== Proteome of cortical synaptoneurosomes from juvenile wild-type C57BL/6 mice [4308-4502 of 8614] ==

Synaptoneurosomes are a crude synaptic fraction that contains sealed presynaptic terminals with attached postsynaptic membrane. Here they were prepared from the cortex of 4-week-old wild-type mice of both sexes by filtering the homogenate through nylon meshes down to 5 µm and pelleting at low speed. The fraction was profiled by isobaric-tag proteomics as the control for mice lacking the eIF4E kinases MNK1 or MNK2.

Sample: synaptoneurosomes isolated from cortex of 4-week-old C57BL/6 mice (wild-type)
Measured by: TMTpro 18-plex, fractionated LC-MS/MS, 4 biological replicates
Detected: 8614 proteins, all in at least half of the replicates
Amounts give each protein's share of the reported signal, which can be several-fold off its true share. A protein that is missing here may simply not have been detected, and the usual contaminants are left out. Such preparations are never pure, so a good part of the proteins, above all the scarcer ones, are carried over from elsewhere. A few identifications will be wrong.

Mettl13 (eEF1A lysine and N-terminal methyltransferase) [Q91YR5]	42 ppm
Hmbs (Porphobilinogen deaminase) [P22907]	42 ppm
Faim (Fas apoptotic inhibitory molecule 1) [Q9WUD8]	42 ppm
Btf3l4 (Transcription factor BTF3 homolog 4) [Q9CQH7]	42 ppm
Serpina3k (Serine protease inhibitor A3K) [P07759]	42 ppm
Rnf25 (E3 ubiquitin-protein ligase RNF25) [Q9QZR0]	42 ppm
Hycc1 (Hyccin) [Q6P9N1]	42 ppm
Tab1 (TGF-beta-activated kinase 1 and MAP3K7-binding protein 1) [Q8CF89]	42 ppm
Stx8 (Syntaxin-8) [O88983]	42 ppm
Bicd1 (Protein bicaudal D homolog 1) [Q8BR07]	42 ppm
Smg8 (Nonsense-mediated mRNA decay factor SMG8) [Q8VE18]	42 ppm
Snx3 (Sorting nexin-3) [O70492]	41 ppm
Rplp1 (Large ribosomal subunit protein P1) [P47955]	41 ppm
Syvn1 (E3 ubiquitin-protein ligase synoviolin) [Q9DBY1]	41 ppm
Dhrs7 (Dehydrogenase/reductase SDR family member 7) [Q9CXR1]	41 ppm
Fbxo3 (F-box only protein 3) [Q9DC63]	41 ppm
Col1a2 (Collagen alpha-2(I) chain) [Q01149]	41 ppm
Sptlc2 (Serine palmitoyltransferase 2) [P97363]	41 ppm
Prkcq (Protein kinase C theta type) [Q02111]	41 ppm
Gale (UDP-glucose 4-epimerase) [Q8R059]	41 ppm
Septin10 (Septin-10) [Q8C650]	41 ppm
Cntnap3 (Contactin associated protein-like 3) [E9PY62]	41 ppm
Ubl7 (Ubiquitin-like protein 7) [Q91W67]	41 ppm
Papss2 (Bifunctional 3'-phosphoadenosine 5'-phosphosulfate synthase 2) [O88428]	41 ppm
Cisd3 (CDGSH iron-sulfur domain-containing protein 3, mitochondrial) [B1AR13]	41 ppm
Impdh1 (Inosine-5'-monophosphate dehydrogenase 1) [P50096]	41 ppm
Smg6 (Telomerase-binding protein EST1A) [P61406]	41 ppm
Prdx4 (Peroxiredoxin-4) [O08807]	41 ppm
Dock2 (Dedicator of cytokinesis protein 2) [Q8C3J5]	41 ppm
Cnpy2 (Protein canopy homolog 2) [Q9QXT0]	41 ppm
Gtf3c4 (General transcription factor 3C polypeptide 4) [Q8BMQ2]	41 ppm
Itgb5 (Integrin beta-5) [O70309]	41 ppm
Cstf2 (Cleavage stimulation factor subunit 2) [Q8BIQ5]	41 ppm
Spata2 (Spermatogenesis-associated protein 2) [Q8K004]	41 ppm
Ankrd50 (Ankyrin repeat domain 50) [F7BE84]	41 ppm
Tbl1xr1 (F-box-like/WD repeat-containing protein TBL1XR1) [Q8BHJ5]	41 ppm
Prrc1 (Protein PRRC1) [Q3UPH1]	41 ppm
Poglut1 (Protein O-glucosyltransferase 1) [Q8BYB9]	41 ppm
Hmga1 (High mobility group protein HMG-I/HMG-Y) [P17095]	41 ppm
Hexa (Beta-hexosaminidase subunit alpha) [P29416]	41 ppm
Agfg2 (Arf-GAP domain and FG repeat-containing protein 2) [Q80WC7]	41 ppm
Gpc6 (Glypican-6) [Q9R087]	41 ppm
Plekha7 (Pleckstrin homology domain-containing family A member 7) [Q3UIL6]	41 ppm
Unc13c (Protein unc-13 homolog C) [Q8K0T7]	41 ppm
Rlbp1 (Retinaldehyde-binding protein 1) [Q9Z275]	41 ppm
Tp53bp2 (Apoptosis-stimulating of p53 protein 2) [Q8CG79]	41 ppm
Ccdc85c (Coiled-coil domain-containing protein 85C) [E9Q6B2]	41 ppm
Zc3h7b (Zinc finger CCCH type containing 7B) [F8VPP8]	41 ppm
Gns (N-acetylglucosamine-6-sulfatase) [Q8BFR4]	41 ppm
Mtrex (Exosome RNA helicase MTR4) [Q9CZU3]	41 ppm
Mfsd6 (Major facilitator superfamily domain-containing protein 6) [Q8CBH5]	41 ppm
Rpap1 (RNA polymerase II-associated protein 1) [Q80TE0]	41 ppm
Dctn5 (Dynactin subunit 5) [Q9QZB9]	41 ppm
Kctd8 (BTB/POZ domain-containing protein KCTD8) [Q50H33]	41 ppm
Bckdk (Branched-chain alpha-ketoacid dehydrogenase kinase) [O55028]	40 ppm
Sumo1 (Small ubiquitin-related modifier 1) [P63166]	40 ppm
Plekha1 (Pleckstrin homology domain-containing family A member 1) [Q8BUL6]	40 ppm
Fam241b (Protein FAM241B) [Q9D882]	40 ppm
Pdzrn3 (E3 ubiquitin-protein ligase PDZRN3) [Q69ZS0]	40 ppm
Adissp (Adipose-secreted signaling protein) [Q9D1K7]	40 ppm
Ppih (Peptidyl-prolyl cis-trans isomerase H) [Q9D868]	40 ppm
Ift140 (Intraflagellar transport protein 140 homolog) [E9PY46]	40 ppm
Akt1s1 (Proline-rich AKT1 substrate 1) [Q9D1F4]	40 ppm
Elac2 (Zinc phosphodiesterase ELAC protein 2) [Q80Y81]	40 ppm
Taf15 (TAF15 RNA polymerase II, TATA box binding protein (TBP)-associated factor) [Q8BQ46]	40 ppm
Sec24d (SEC24 homolog D, COPII coat complex component) [Q6NXL1]	40 ppm
Rps21 (Small ribosomal subunit protein eS21) [Q9CQR2]	40 ppm
Gadd45gip1 (Large ribosomal subunit protein mL64) [Q9CR59]	40 ppm
Txlna (Alpha-taxilin) [Q6PAM1]	40 ppm
Arhgef10 (Rho guanine nucleotide exchange factor 10) [Q8C033]	40 ppm
Noct (Nocturnin) [O35710]	40 ppm
Adgrg1 (Adhesion G-protein coupled receptor G1) [Q8K209]	40 ppm
Ppp3cc (Serine/threonine-protein phosphatase 2B catalytic subunit gamma isoform) [P48455]	40 ppm
Pdyn (Proenkephalin-B) [O35417]	40 ppm
Ano3 (Anoctamin-3) [A2AHL1]	40 ppm
Rpl27a (Large ribosomal subunit protein uL15) [P14115]	40 ppm
Anapc4 (Anaphase-promoting complex subunit 4) [Q91W96]	40 ppm
Fgf1 (Fibroblast growth factor 1) [P61148]	40 ppm
Mylk (Myosin light chain kinase, smooth muscle) [Q6PDN3]	40 ppm
Mrpl30 (Large ribosomal subunit protein uL30m) [Q9D7N6]	40 ppm
Vwa1 (von Willebrand factor A domain-containing protein 1) [Q8R2Z5]	40 ppm
Zmynd8 (Zinc finger, MYND-type containing 8) [A2A482]	40 ppm
Snf8 (Vacuolar-sorting protein SNF8) [Q9CZ28]	40 ppm
Mrpl50 (Large ribosomal subunit protein mL50) [Q8VDT9]	40 ppm
Bbs9 (Protein PTHB1) [Q811G0]	40 ppm
Nkrf (NF-kappa-B-repressing factor) [Q8BY02]	40 ppm
Tns3 (Tensin-3) [Q5SSZ5]	40 ppm
Riox1 (Ribosomal oxygenase 1) [Q9JJF3]	40 ppm
Kbtbd3 (Kelch repeat and BTB domain-containing protein 3) [Q8BHI4]	40 ppm
Nhsl3 (NHS-like protein 3) [A2A7S8]	40 ppm
Slc7a11 (Cystine/glutamate transporter) [Q9WTR6]	40 ppm
Smad4 (Mothers against decapentaplegic homolog 4) [P97471]	40 ppm
Nenf (Neudesin) [Q9CQ45]	40 ppm
Dmac2l (ATP synthase subunit s, mitochondrial) [Q9CRA7]	40 ppm
Scn3b (Sodium channel regulatory subunit beta-3) [Q8BHK2]	40 ppm
Gcat (2-amino-3-ketobutyrate coenzyme A ligase, mitochondrial) [O88986]	40 ppm
Htatsf1 (17S U2 SnRNP complex component HTATSF1) [Q8BGC0]	40 ppm
Rdh13 (Retinol dehydrogenase 13) [Q8CEE7]	40 ppm
Q9CYS6 (Uncharacterized protein C2orf72 homolog)	40 ppm
Nqo1 (NAD(P)H dehydrogenase [quinone] 1) [Q64669]	40 ppm
Gtf3c3 (General transcription factor IIIC, polypeptide 3) [Q3TMP1]	40 ppm
Ccdc127 (Coiled-coil domain-containing protein 127) [Q3TC33]	40 ppm
Rab3d (Ras-related protein Rab-3D) [P35276]	40 ppm
Kcnd3 (A-type voltage-gated potassium channel KCND3) [Q9Z0V1]	40 ppm
Bcas2 (Pre-mRNA-splicing factor SPF27) [Q9D287]	40 ppm
Cd99l2 (CD99 antigen-like protein 2) [Q8BIF0]	40 ppm
Dido1 (Death-inducer obliterator 1) [Q8C9B9]	40 ppm
Slc5a7 (High affinity choline transporter 1) [Q8BGY9]	40 ppm
Txndc12 (Thioredoxin domain-containing protein 12) [Q9CQU0]	40 ppm
Ap3s2 (AP-3 complex subunit sigma-2) [Q8BSZ2]	40 ppm
Camlg (Guided entry of tail-anchored proteins factor CAMLG) [P49070]	40 ppm
Hddc2 (5'-deoxynucleotidase HDDC2) [Q3SXD3]	39 ppm
Mrps10 (Small ribosomal subunit protein uS10m) [Q80ZK0]	39 ppm
Usp20 (Ubiquitin carboxyl-terminal hydrolase 20) [Q8C6M1]	39 ppm
Ints3 (Integrator complex subunit 3) [Q7TPD0]	39 ppm
Snrpg (Small nuclear ribonucleoprotein G) [P62309]	39 ppm
Fbxl20 (F-box/LRR-repeat protein 20) [Q9CZV8]	39 ppm
Rps27 (Small ribosomal subunit protein eS27) [Q6ZWU9]	39 ppm
Abca8b (ABC-type organic anion transporter ABCA8B) [Q8K440]	39 ppm
Fyttd1 (UAP56-interacting factor) [Q91Z49]	39 ppm
Tuba8 (Tubulin alpha-8 chain) [Q9JJZ2]	39 ppm
Abca7 (ATP-binding cassette sub-family A member 7) [Q91V24]	39 ppm
Nyap1 (Neuronal tyrosine-phosphorylated phosphoinositide-3-kinase adapter 1) [Q6PFX7]	39 ppm
Snrpa1 (U2 small nuclear ribonucleoprotein A') [P57784]	39 ppm
Cyp4x1 (Cytochrome P450 4X1) [Q6A152]	39 ppm
Nell2 (Protein kinase C-binding protein NELL2) [Q61220]	39 ppm
Anapc7 (Anaphase-promoting complex subunit 7) [Q9WVM3]	39 ppm
Rgs20 (Regulator of G-protein signaling 20) [Q9QZB1]	39 ppm
Arhgap10 (Rho GTPase-activating protein 10) [Q6Y5D8]	39 ppm
Tusc3 (Dolichyl-diphosphooligosaccharide--protein glycosyltransferase subunit TUSC3) [Q8BTV1]	39 ppm
Bcl2l1 (Bcl-2-like protein 1) [Q64373]	39 ppm
Slc6a3 (Sodium-dependent dopamine transporter) [Q61327]	39 ppm
Adprs (ADP-ribosylhydrolase ARH3) [Q8CG72]	39 ppm
Slc1a1 (Excitatory amino acid transporter 3) [P51906]	39 ppm
Pcdhgb6 (Protocadherin gamma B6) [Q91XX4]	39 ppm
P33monox (Putative monooxygenase p33MONOX) [Q9DBN4]	39 ppm
Mrpl23 (Large ribosomal subunit protein uL23m) [O35972]	39 ppm
Lamp5 (Lysosome-associated membrane glycoprotein 5) [Q9D387]	39 ppm
Mrps28 (Small ribosomal subunit protein bS1m) [Q9CY16]	39 ppm
Rexo2 (Oligoribonuclease, mitochondrial) [Q9D8S4]	39 ppm
Snrpd3 (Small nuclear ribonucleoprotein Sm D3) [P62320]	39 ppm
Arl3 (ADP-ribosylation factor-like protein 3) [Q9WUL7]	39 ppm
Des (Desmin) [P31001]	39 ppm
Trappc2l (Trafficking protein particle complex subunit 2-like protein) [Q9JME7]	39 ppm
Lsm12 (Protein LSM12) [Q9D0R8]	39 ppm
Aimp2 (Aminoacyl tRNA synthase complex-interacting multifunctional protein 2) [Q8R010]	39 ppm
Slc38a1 (Sodium-coupled neutral amino acid symporter 1) [Q8K2P7]	39 ppm
Gfer (FAD-linked sulfhydryl oxidase ALR) [P56213]	39 ppm
Stag2 (Cohesin subunit SA-2) [O35638]	39 ppm
Hscb (Iron-sulfur cluster co-chaperone protein HscB) [Q8K3A0]	39 ppm
Megf8 (Multiple epidermal growth factor-like domains protein 8) [P60882]	39 ppm
Fam120b (Constitutive coactivator of peroxisome proliferator-activated receptor gamma) [Q6RI63]	39 ppm
Rer1 (Protein RER1) [Q9CQU3]	39 ppm
Cog7 (Conserved oligomeric Golgi complex subunit 7) [Q3UM29]	39 ppm
Bin2 (Bridging integrator 2) [D3Z6Q9]	39 ppm
Rpl35a (Large ribosomal subunit protein eL33) [O55142]	38 ppm
Rnps1 (RNA-binding protein with serine-rich domain 1) [Q99M28]	38 ppm
Wdr20 (WD repeat-containing protein 20) [Q3UWE6]	38 ppm
Rgma (Repulsive guidance molecule A) [Q6PCX7]	38 ppm
Sdhc (Succinate dehydrogenase cytochrome b560 subunit, mitochondrial) [Q9CZB0]	38 ppm
RtcA (RNA 3'-terminal phosphate cyclase) [Q9D7H3]	38 ppm
Kcnc3 (Voltage-gated potassium channel KCNC3) [Q63959]	38 ppm
Serpina1a/Serpina1c (Alpha-1-antitrypsin 1-1) [P07758]	38 ppm
Ids (Iduronate 2-sulfatase) [Q08890]	38 ppm
Zfr2 (Zinc finger RNA binding protein 2) [E9Q5M4]	38 ppm
Pom121 (Nuclear envelope pore membrane protein POM 121) [Q8K3Z9]	38 ppm
Scarb2 (Lysosome membrane protein 2) [O35114]	38 ppm
Ptpn2 (Tyrosine-protein phosphatase non-receptor type 2) [Q06180]	38 ppm
Pik3cb (Phosphatidylinositol 4,5-bisphosphate 3-kinase catalytic subunit beta isoform) [Q8BTI9]	38 ppm
Mon1b (Vacuolar fusion protein MON1 homolog B) [Q8BMQ8]	38 ppm
Ube2q1 (Ubiquitin-conjugating enzyme E2 Q1) [Q7TSS2]	38 ppm
Hmgcs2 (Hydroxymethylglutaryl-CoA synthase, mitochondrial) [P54869]	38 ppm
Tmem132d (Transmembrane protein 132D) [Q76HP3]	38 ppm
Usp13 (Ubiquitin carboxyl-terminal hydrolase 13) [Q5BKP2]	38 ppm
Klhl3 (Kelch-like protein 3) [E0CZ16]	38 ppm
Rad23a (UV excision repair protein RAD23 homolog A) [P54726]	38 ppm
Ccdc50 (Coiled-coil domain-containing protein 50) [Q810U5]	38 ppm
Ttn (Titin) [A2ASS6]	38 ppm
Lonp2 (Lon protease homolog 2, peroxisomal) [Q9DBN5]	38 ppm
Tpmt (Thiopurine S-methyltransferase) [O55060]	38 ppm
Thoc1 (THO complex subunit 1) [Q8R3N6]	38 ppm
Serpinb9 (Leukocyte elastase inhibitor) [O08797]	38 ppm
Cux1 (Homeobox protein cut-like 1) [P53564]	38 ppm
Gatd1 (Glutamine amidotransferase-like class 1 domain-containing protein 1) [Q8BFQ8]	38 ppm
Vps9d1 (VPS9 domain-containing protein 1) [Q8C190]	38 ppm
Parvb (Beta-parvin) [Q9ES46]	38 ppm
Sh3pxd2b (SH3 and PX domain-containing protein 2B) [A2AAY5]	38 ppm
Arhgap20 (Rho GTPase-activating protein 20) [Q6IFT4]	38 ppm
Polr2h (DNA-directed RNA polymerases I, II, and III subunit RPABC3) [Q923G2]	38 ppm
Rnmt (mRNA cap guanine-N(7) methyltransferase) [Q9D0L8]	38 ppm
Bag3 (BAG family molecular chaperone regulator 3) [Q9JLV1]	38 ppm
Cyp7b1 (Cytochrome P450 7B1) [Q60991]	38 ppm
Slirp (SRA stem-loop-interacting RNA-binding protein, mitochondrial) [Q9D8T7]	38 ppm
Ednrb (Endothelin receptor type B) [P48302]	38 ppm
Ppp1r10 (Serine/threonine-protein phosphatase 1 regulatory subunit 10) [Q80W00]	38 ppm